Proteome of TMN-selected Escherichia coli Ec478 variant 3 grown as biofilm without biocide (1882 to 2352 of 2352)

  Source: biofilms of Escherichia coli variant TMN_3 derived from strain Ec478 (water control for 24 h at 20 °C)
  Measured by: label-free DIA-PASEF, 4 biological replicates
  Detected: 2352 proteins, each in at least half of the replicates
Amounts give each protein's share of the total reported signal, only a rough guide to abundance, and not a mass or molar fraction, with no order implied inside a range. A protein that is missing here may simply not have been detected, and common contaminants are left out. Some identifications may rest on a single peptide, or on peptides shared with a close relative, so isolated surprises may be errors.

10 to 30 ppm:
p-aminobenzoyl-glutamate hydrolase subunit A (abgA); p-aminobenzoyl-glutamate hydrolase subunit B (abgB); 4'-phosphopantetheinyl transferase AcpT (acpT); Adenine deaminase (ade); Alpha-ketoglutarate-dependent dioxygenase AlkB (alkB); N-acetylmuramoyl-L-alanine amidase AmiB (amiB); Ammonium transporter AmtB (amtB); L-arabinose isomerase (araA); N-acetyl-gamma-glutamyl-phosphate reductase (argC); Arginine ABC transporter permease protein ArtQ (artQ); Regulatory protein AsnC (asnC).
Betaine aldehyde dehydrogenase (betB); Adenosylmethionine-8-amino-7-oxononanoate aminotransferase (bioA); Biotin synthase (bioB); 8-amino-7-oxononanoate synthase (bioF); Pimeloyl-[acyl-carrier protein] methyl ester esterase (bioH); HTH-type transcriptional regulator cbl (cbl); Cytochrome c-type biogenesis protein CcmE (ccmE); Cytochrome c-type biogenesis protein CcmF (ccmF); Phosphatidate cytidylyltransferase (cdsA); Cell division activator CedA (cedA); Chemotaxis protein CheY (cheY).
Citrate/succinate antiporter (citT); Cardiolipin synthase C (clsC); Nicotinate-nucleotide--dimethylbenzimidazole phosphoribosyltransferase (cobT); Protein CreA (creA); RNase E specificity factor CsrD (csrD); K(+)/H(+) antiporter NhaP2 (cvrA); Adenylyl-sulfate kinase (cysC); D-alanyl-D-alanine carboxypeptidase DacD (dacD); Transcriptional regulatory protein DcuR (dcuR); Sensor histidine kinase DcuS (dcuS); DNA-binding transcriptional activator DecR (decR).
Diguanylate cyclase DgcM (dgcM); Diguanylate cyclase DgcP (dgcP); Diguanylate cyclase DgcZ (dgcZ); DNA damage-inducible protein I (dinI); Methylglyoxal reductase DkgB (dkgB); HTH-type transcriptional regulator DmlR (dmlR); Tat proofreading chaperone DmsD (dmsD); Replication restart protein DnaT (dnaT); Transcriptional regulatory protein DpiA (dpiA); D-serine dehydratase (dsdA); 1-deoxy-D-xylulose 5-phosphate reductoisomerase (dxr).
Envelope biogenesis factor ElyC (elyC); Tyrosine-protein kinase etk (etk); GDP-L-fucose synthase (fcl); Formate dehydrogenase, cytochrome b556(fdo) subunit (fdoI); Fe(2+) transporter FeoB (feoB); Ferric enterobactin transport ATP-binding protein FepC (fepC); Iron(III) enterobactin esterase (fes); Probable iron export permease protein FetB (fetB); Hydroxamate siderophore receptor FhuE (fhuE); Flagellar hook-associated protein 3 (flgL); Negative regulator of flagellin synthesis (flgM).
Probable fructoselysine utilization operon transcriptional repressor (frlR); Fosmidomycin resistance protein (fsr); Bacterial non-heme ferritin-like protein (ftnB); L-fucose operon activator (fucR); HTH-type transcriptional regulator GalS (galS); Galactarate dehydratase (L-threo-forming) (garD); Glycine cleavage system H protein (gcvH); Uncharacterized lipoprotein GfcD (gfcD); Glycolate oxidase iron-sulfur subunit (glcF); Rhomboid protease GlpG (glpG); Sensor histidine kinase GlrK (glrK).
Glutaredoxin 1 (grxA); Glutathione import ATP-binding protein GsiA (gsiA); Guanine deaminase (guaD); NADH oxidoreductase HCR (hcr); Hydroxycarboxylate dehydrogenase A (hcxA); HTH-type transcriptional regulator HdfR (hdfR); DNA helicase IV (helD); 5-hydroxyisourate hydrolase (hiuH); ATP-dependent RNA helicase HrpB (hrpB); Hydrogenase-2 operon protein HybE (hybE); Formate hydrogenlyase subunit 4 (hycD).
Hydroxypyruvate isomerase (hyi); Carbamoyltransferase HypF (hypF); Alkaline phosphatase isozyme conversion protein (iap); 4-diphosphocytidyl-2-C-methyl-D-erythritol kinase (ispE); KDP operon transcriptional regulatory protein KdpE (kdpE); 2-dehydro-3-deoxy-D-gluconate 5-dehydrogenase (kduD); 4-deoxy-L-threo-5-hexosulose-uronate ketol-isomerase (kduI); Glutathione-regulated potassium-efflux system ancillary protein KefF (kefF); Glutathione-regulated potassium-efflux system ancillary protein KefG (kefG); RNA 2'-phosphotransferase (kptA); Low affinity potassium transport system protein Kup (kup).
L-2-hydroxyglutarate dehydrogenase (lhgD); Octanoyltransferase (lipB); High-affinity branched-chain amino acid transport ATP-binding protein LivG (livG); Lipid-A-disaccharide synthase (lpxB); Tetraacyldisaccharide 4'-kinase (lpxK); Lipid A biosynthesis lauroyltransferase (lpxL); L-threonate dehydrogenase (ltnD); Diaminopimelate decarboxylase (lysA); Lysine-sensitive aspartokinase 3 (lysC); Lysine-specific permease LysP (lysP); Maltose O-acetyltransferase (maa).
Multidrug resistance-like ATP-binding protein MdlA (mdlA); Multidrug resistance protein MdtA (mdtA); Methionine import ATP-binding protein MetN (metN); Methylglyoxal synthase (mgsA); DNA-binding transcriptional activator MhpR (mhpR); Membrane-bound lysozyme inhibitor of C-type lysozyme (mliC); Mannosyl-D-glycerate transport/metabolism system repressor MngR (mngR); Cyclic pyranopterin monophosphate synthase (moaC); Molybdenum import ATP-binding protein ModC (modC); Malate:quinone oxidoreductase (mqo); Peptidoglycan glycosyltransferase MrdB (mrdB).
Biosynthetic peptidoglycan transglycosylase (mtgA); Mannitol operon repressor (mtlR); Lipid II flippase MurJ (murJ); DNA mismatch repair protein MutH (mutH); Quinolinate synthase (nadA); N-acetylneuraminate epimerase (nanM); Respiratory nitrate reductase 1 gamma chain (narI); Respiratory nitrate reductase 2 gamma chain (narV); HTH-type transcriptional repressor NemR (nemR); Ribonucleoside-diphosphate reductase 2 subunit beta (nrdF); Cytochrome c-552 (nrfA).
Uncharacterized Nudix hydrolase NudL (nudL); NADH-quinone oxidoreductase subunit M (nuoM); Methylated-DNA--protein-cysteine methyltransferase (ogt); Phosphoethanolamine transferase OpgE (opgE); Oligopeptide transport system permease protein OppC (oppC); Bifunctional protein PaaZ (paaZ); Aminodeoxychorismate synthase component 2 (pabA); Aldehyde oxidoreductase molybdenum-binding subunit PaoC (paoC); D-alanyl-D-alanine endopeptidase (pbpG); Probable cyclic di-GMP phosphodiesterase PdeC (pdeC); 4-hydroxythreonine-4-phosphate dehydrogenase (pdxA).
CDP-diacylglycerol--glycerol-3-phosphate 3-phosphatidyltransferase (pgsA); Alkaline phosphatase (phoA); Sensor protein PhoQ (phoQ); Phosphate regulon sensor protein PhoR (phoR); Low-affinity putrescine importer PlaP (plaP); Lysophospholipase L2 (pldB); Phosphate acyltransferase (plsX); Intermembrane transport lipoprotein PqiC (pqiC); Replication restart protein PriA (priA); Thiosulfate sulfurtransferase PspE (pspE); HTH-type transcriptional regulator PunR (punR).
Gamma-glutamylputrescine synthetase PuuA (puuA); Gamma-glutamylputrescine oxidoreductase (puuB); NADP/NAD-dependent aldehyde dehydrogenase PuuC (puuC); RCS-specific HTH-type transcriptional activator RclR (rclR); RecBCD enzyme subunit RecC (recC); DNA replication and repair protein RecF (recF); Single-stranded-DNA-specific exonuclease RecJ (recJ); ATP-dependent DNA helicase Rep (rep); L-rhamnose mutarotase (rhaM); 23S rRNA 5-hydroxycytidine C2501 synthase (rlhA); 23S rRNA (uracil(1939)-C(5))-methyltransferase RlmD (rlmD).
Ribosomal large subunit pseudouridine synthase E (rluE); Ribonuclease HII (rnhB); Regulator of nucleoside diphosphate kinase (rnk); RNA polymerase sigma factor RpoH (rpoH); Sensor protein RstB (rstB); Ion-translocating oxidoreductase complex subunit C (rsxC); RNA-splicing ligase RtcB (rtcB); Crossover junction endodeoxyribonuclease RuvC (ruvC); Succinate semialdehyde dehydrogenase [NAD(P)+] Sad (sad); Putrescine export system permease protein SapB (sapB); Putrescine export system permease protein SapC (sapC).
Putrescine export system ATP-binding protein SapF (sapF); Succinate-acetate/proton symporter SatP (satP); Nuclease SbcCD subunit C (sbcC); Nuclease SbcCD subunit D (sbcD); Peptide antibiotic transporter SbmA (sbmA); Regulatory protein SdiA (sdiA); Sugar fermentation stimulation protein A (sfsA); Protein Smg (smg); Iron-sulfur cluster assembly protein SufD (sufD); tRNA-uridine aminocarboxypropyltransferase (tapT); Methyl-accepting chemotaxis protein II (tar).
Sec-independent protein translocase protein TatE (tatE); L-cystine transport system permease protein TcyL (tcyL); Thymidine kinase (tdk); Phosphomethylpyrimidine synthase (thiC); Thiamine import ATP-binding protein ThiQ (thiQ); Homoserine kinase (thrB); Threonine/serine transporter ThrP (thrP); tRNA(Ile)-lysidine synthase (tilS); Cytoplasmic trehalase (treF); HTH-type transcriptional regulator TreR (treR); tRNA (guanine-N(1)-)-methyltransferase (trmD).
HTH-type transcriptional activator TtdR (ttdR); Protein TusB (tusB); Sulfurtransferase TusE (tusE); Ubiquinone biosynthesis protein UbiV (ubiV); Flavin prenyltransferase UbiX (ubiX); sn-glycerol-3-phosphate import ATP-binding protein UgpC (ugpC); 3-keto-L-gulonate-6-phosphate decarboxylase UlaD (ulaD); Undecaprenyl-diphosphatase (uppP); Protein UshA (ushA); Universal stress protein A (uspA); Undecaprenyl-phosphate alpha-N-acetylglucosaminyl 1-phosphate transferase (wecA).
dTDP-fucosamine acetyltransferase (wecD); TDP-N-acetylfucosamine:lipid II N-acetylfucosaminyltransferase (wecF); Putative xanthine dehydrogenase FAD-binding subunit XdhB (xdhB); Putative xanthine dehydrogenase iron-sulfur-binding subunit XdhC (xdhC); Tyrosine recombinase XerD (xerD); Exodeoxyribonuclease 7 small subunit (xseB); Xylose isomerase (xylA); Xylose operon regulatory protein (xylR); Inner membrane transport protein YbaT (ybaT); Inner membrane protein YbbJ (ybbJ); Uncharacterized ABC transporter permease YbbP (ybbP).
Mechanosensing system component YbdG (ybdG); Putative protein YbeH (ybeH); Putative protein YbeM (ybeM); Uncharacterized protein YbfE (ybfE); Probable multidrug ABC transporter ATP-binding protein YbhF (ybhF); Inner membrane protein YbhL (ybhL); N-glycosidase YbiA (ybiA); Moderate conductance mechanosensitive channel YbiO (ybiO); Putative NAD(P)-binding protein YbjT (ybjT); Uncharacterized NAD(P)H oxidoreductase YcaK (ycaK); Inner membrane protein YccF (yccF).
Inner membrane protein YccS (yccS); Uncharacterized protein YcfJ (ycfJ); UPF0225 protein YchJ (ychJ); Probable chaperone-like protein YdbL (ydbL); Uncharacterized HTH-type transcriptional regulator YdcR (ydcR); Inner membrane ABC transporter permease protein YdcV (ydcV); Uncharacterized protein YdhJ (ydhJ); Uncharacterized protein YedJ (yedJ); Antitoxin YefM (yefM); UPF0153 protein YeiW (yeiW); Uncharacterized protein YejG (yejG).
Uncharacterized protein YfeC (yfeC); Uncharacterized protein YfgJ (yfgJ); Uncharacterized HTH-type transcriptional regulator YgbI (ygbI); Uncharacterized sugar kinase YgcE (ygcE); Flap endonuclease Xni (ygdG); Uncharacterized lipoprotein YgeR (ygeR); 5-formyltetrahydrofolate cyclo-ligase (ygfA); Uncharacterized oxidoreductase YgfF (ygfF); UPF0235 protein YggU (yggU); Inner membrane protein YghB (yghB); UPF0306 protein YhbP (yhbP).
Uncharacterized amino-acid ABC transporter ATP-binding protein YhdZ (yhdZ); Uncharacterized protein YhfZ (yhfZ); Inner membrane protein YhjD (yhjD); Uncharacterized HTH-type transcriptional regulator YiaU (yiaU); Uncharacterized protein YibQ (yibQ); IMPACT family member YigZ (yigZ); Uncharacterized HTH-type transcriptional regulator YijO (yijO); Sel1-repeat-containing protein YjcO (yjcO); Probable 2-dehydro-3-deoxy-D-pentonate aldolase YjhH (yjhH); Uncharacterized HTH-type transcriptional regulator YjhI (yjhI); Uncharacterized HTH-type transcriptional regulator YneJ (yneJ).
UPF0257 lipoprotein YnfC (ynfC); Probable dimethyl sulfoxide reductase chain YnfF (ynfF); UPF0053 inner membrane protein YoaE (yoaE); ABC transporter ATP-binding/permease protein YojI (yojI); Transcriptional regulatory protein YpdB (ypdB); Carbamate kinase-like protein YqeA (yqeA); Probable acetyl-CoA acetyltransferase (yqeF); Esterase YqiA (yqiA); Inner membrane protein YqjE (yqjE); Putative NAD(P)-binding protein YraR (yraR); Zinc import ATP-binding protein ZnuC (znuC).

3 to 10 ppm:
Leucyl/phenylalanyl-tRNA--protein transferase (aat); HTH-type transcriptional regulator AcrR (acrR); Allantoate amidohydrolase (allC); N-acetylmuramoyl-L-alanine amidase AmiC (amiC); N-acetylmuramoyl-L-alanine amidase AmiD (amiD); Anhydromuropeptide permease (ampG); Peptidyl-tRNA hydrolase ArfB (arfB); Cyclic-di-GMP-binding biofilm dispersal mediator protein (bdcA); HTH-type transcriptional regulator BetI (betI); Biofilm regulator BssR (bssR); Vitamin B12 import ATP-binding protein BtuD (btuD); L-carnitine CoA-transferase (caiB); Cytochrome c peroxidase Ccp (ccp); Carbohydrate diacid regulator (cdaR); PTS system N,N'-diacetylchitobiose-specific EIIB component (chbB); 6-phospho-beta-glucosidase (chbF); Periplasmic protein CpxP (cpxP); Transcriptional regulatory protein CreB (creB); Stationary phase-inducible protein CsiE (csiE); Adenylate cyclase (cyaA); Anaerobic C4-dicarboxylate transporter DcuB (dcuB); ATP-dependent DNA helicase DinG (dinG); Thiol:disulfide interchange protein DsbD (dsbD); tRNA-dihydrouridine synthase B (dusB); Endonuclease-1 (endA); 2,3-dihydro-2,3-dihydroxybenzoate dehydrogenase (entA).
Enterobactin synthase component E (entE); Proofreading thioesterase EntH (entH); Sensor protein EvgS (evgS); Sulfur carrier protein FdhD (fdhD); Formate dehydrogenase, nitrate-inducible, major subunit (fdnG); Iron(3+)-hydroxamate-binding protein FhuD (fhuD); Flagellar hook protein FlgE (flgE); Flagellar hook-associated protein 1 (flgK); Flagellar protein FlhE (flhE); RNA polymerase sigma factor FliA (fliA); Flagellar motor switch protein FliG (fliG); Cell division protein FtsB (ftsB); Cell division protein FtsL (ftsL); L-fucose isomerase (fucI); L-fucose mutarotase (fucU); Glycerate 2-kinase (garK); D-tagatose-1,6-bisphosphate aldolase subunit GatZ (gatZ); Glyoxylate carboligase (gcl); Uncharacterized lipoprotein GfcB (gfcB); Uncharacterized protein GfcC (gfcC); Sodium/glutamate symporter (gltS); DNA polymerase III subunit delta' (holB); Hexitol phosphatase A (hxpA); Probable Ni/Fe-hydrogenase 1 B-type cytochrome subunit (hyaC); Hydrogenase 1 maturation protease (hyaD); Formate hydrogenlyase subunit 3 (hycC).
Electron transport protein HydN (hydN); Protein InaA (inaA); Anti-adapter protein IraP (iraP); Voltage-gated potassium channel Kch (kch); 2-dehydro-3-deoxygluconokinase (kdgK); Beta-galactosidase (lacZ); Lhr helicase/uracil glycosylase (lhr); High-affinity branched-chain amino acid transport ATP-binding protein LivF (livF); Putative protein LomR (lomR); Probable HTH-type transcriptional regulator LrhA (lrhA); Autoinducer-2 kinase (lsrK); Macrolide export protein MacA (macA); Macrolide export ATP-binding/permease protein MacB (macB); HTH-type transcriptional regulator MalT (malT); PTS system maltose-specific EIICB component (malX); Antitoxin MazE (mazE); Multidrug resistance-like ATP-binding protein MdlB (mdlB); Multidrug resistance protein MdtK (mdtK); Melibiose permease (melB); Melibiose operon regulatory protein (melR); Isochorismate synthase MenF (menF); 2-hydroxy-6-oxononadienedioate/2-hydroxy-6-oxononatrienedioate hydrolase (mhpC); Small protein MntS (mntS); Miniconductance mechanosensitive channel MscM (mscM); Nitrate reductase molybdenum cofactor assembly chaperone NarJ (narJ); Endonuclease 8 (nei).
Bacteriophage adsorption protein B (nfrB); Na(+)/H(+) antiporter NhaA (nhaA); Na(+)/H(+) antiporter NhaB (nhaB); 3-oxo-tetronate kinase (otnK); Sodium/pantothenate symporter (panF); PanD regulatory factor (panZ); Aldehyde oxidoreductase iron-sulfur-binding subunit PaoA (paoA); Probable cyclic di-GMP phosphodiesterase PdeG (pdeG); Cyclic di-GMP phosphodiesterase PdeR (pdeR); Putative permease PerM (perM); HTH-type transcriptional regulator PgrR (pgrR); Phenylalanine-specific permease (pheP); Phosphoribosyl 1,2-cyclic phosphate phosphodiesterase (phnP); Inhibitor of g-type lysozyme (pliG); Signal transduction protein PmrD (pmrD); DNA polymerase II (polB); Replication restart protein PriB (priB); Replication restart protein PriC (priC); Putative DNA repair helicase RadD (radD); Ribose import permease protein RbsC (rbsC); HTH-type transcriptional regulator RcdA (rcdA); Transcription antitermination protein RfaH (rfaH); Ribosomal protein bS6--L-glutamate ligase (rimK); HTH-type transcriptional repressor RspR (rspR); Methylmalonyl-CoA decarboxylase (scpB); L-serine dehydratase 2 (sdaB).
Serine transporter SdaC (sdaC); Redox-sensitive transcriptional activator SoxR (soxR); Taurine-binding periplasmic protein (tauA); Threonine/serine transporter TdcC (tdcC); Propionate kinase (tdcD); L-serine dehydratase TdcG (tdcG); Hydroxymethylpyrimidine/phosphomethylpyrimidine kinase (thiD); RNA 2',3'-cyclic phosphodiesterase (thpR); DNA topoisomerase 3 (topB); Trimethylamine-N-oxide reductase 2 (torZ); HTH-type transcriptional regulator UlaR (ulaR); Universal stress protein B (uspB); Probable hypoxanthine oxidase XdhD (xdhD); Exodeoxyribonuclease 7 large subunit (xseA); Inner membrane protein YabI (yabI); Putative cation/proton antiporter YbaL (ybaL); UPF0098 protein YbcL (ybcL); Endoribonuclease YbeY (ybeY); Probable L,D-transpeptidase YcfS (ycfS); Probable phospholipid transport protein YdbH (ydbH); Uncharacterized protein YdcA (ydcA); Uncharacterized protein YddH (yddH); Uncharacterized oxidoreductase YdfI (ydfI); Cold shock protein YdfK (ydfK); Probable transporter YedE (yedE); Abasic site processing protein YedK (yedK).
Inner membrane protein YeeA (yeeA); Uncharacterized chaperone protein YegD (yegD); Uncharacterized protein YegU (yegU); Uncharacterized sugar kinase YegV (yegV); Uncharacterized fimbrial-like protein YehD (yehD); Uncharacterized lipoprotein YehR (yehR); Uncharacterized sugar kinase YeiI (yeiI); Uncharacterized protein YeiS (yeiS); Inner membrane protein YfdC (yfdC); Uncharacterized protein YfjW (yfjW); Inner membrane protein YgaZ (ygaZ); UTP pyrophosphatase (ygjP); Putative transport protein YhhT (yhhT); Uncharacterized HTH-type transcriptional regulator YhjC (yhjC); DNA-binding transcriptional repressor YiaJ (yiaJ); AsmA family protein YicH (yicH); Protein YihD (yihD); 1-acylglycerol-3-phosphate O-acyltransferase YihG (yihG); UPF0047 protein YjbQ (yjbQ); Uncharacterized protein YjcZ (yjcZ); Uncharacterized protein YjiN (yjiN); Protein YmjC (ymjC); Outer membrane lipoprotein YnbE (ynbE); Uncharacterized protein YniB (yniB); Inner membrane protein YohD (yohD); Uncharacterized protein YpeB (ypeB).
ABC transporter periplasmic-binding protein YphF (yphF); Fructose-1-phosphate phosphatase YqaB (yqaB); Uncharacterized protein YqeB (yqeB); Inner membrane transport protein YqeG (yqeG); HTH-type transcriptional regulator YqhC (yqhC); Inner membrane protein YqjA (yqjA); Galactofuranose transporter ATP-binding protein YtfR (ytfR); Cell division protein ZapB (zapB).

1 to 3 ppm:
Acyl carrier protein phosphodiesterase (acpH); N-acetylgalactosamine-specific phosphotransferase enzyme IIB component 2 (agaV); HTH-type transcriptional regulator AscG (ascG); ATP synthase epsilon chain (atpC); Cytochrome c-type biogenesis protein CcmH (ccmH); Apo-citrate lyase phosphoribosyl-dephospho-CoA transferase (citX); Dephospho-CoA kinase (coaE); Superoxide oxidase CybB (cybB); HTH-type transcriptional regulator CynR (cynR); Hexuronate transporter (exuT); High-affinity gluconate transporter (gntT); Glutamyl-tRNA reductase (hemA); Hemolysin expression-modulating protein Hha (hha); Lipopolysaccharide assembly protein A (lapA); Phosphatidylglycerol--prolipoprotein diacylglyceryl transferase (lgt); 3-oxo-tetronate 4-phosphate decarboxylase (otnC); 3-oxoadipyl-CoA/3-oxo-5,6-dehydrosuberyl-CoA thiolase (paaJ); Probable cyclic di-GMP phosphodiesterase PdeA (pdeA); ATP-dependent DNA helicase RecG (recG); HTH-type transcriptional regulator RutR (rutR); Methyl-accepting chemotaxis protein IV (tap); Ubiquinone biosynthesis protein UbiU (ubiU); DNA mismatch endonuclease Vsr (vsr); Putative colanic acid biosynthesis glycosyl transferase WcaI (wcaI); HTH-type transcriptional regulator XynR (xynR); Uncharacterized protein YbaE (ybaE).
UPF0259 membrane protein YciC (yciC); Uncharacterized protein YecT (yecT); Protein YfgG (yfgG); Uncharacterized HTH-type transcriptional regulator YfhH (yfhH); 4,5-DOPA dioxygenase extradiol (ygiD); Uncharacterized protein YheV (yheV); Uncharacterized protein YhfK (yhfK); Uncharacterized protein YieK (yieK); 3-sulfolactaldehyde reductase (yihU); Uncharacterized protein YjbG (yjbG); Uncharacterized protein YkgG (ykgG); Uncharacterized HTH-type transcriptional regulator YpdC (ypdC); Cell division protein ZapC (zapC).

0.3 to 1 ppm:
Probable Ni/Fe-hydrogenase 2 b-type cytochrome subunit (hybB); Sugar efflux transporter B (setB); Putative membrane protein insertion efficiency factor (yidD); UPF0266 membrane protein YobD (yobD).